Periodic tryptophan protein 2, putative (PF3D7_0802300), Plasmodium falciparum

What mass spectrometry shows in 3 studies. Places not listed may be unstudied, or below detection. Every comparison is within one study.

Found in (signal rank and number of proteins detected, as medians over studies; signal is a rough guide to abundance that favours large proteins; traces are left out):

asexual blood stage (Plasmodium falciparum with Homo sapiens): no. 1500 of 5900 (1 study)
cultured cells: no. 1600 of 3800 (2 studies, 1300 to 1800)
gametocytes: no. 2200 of 4300 (1 study)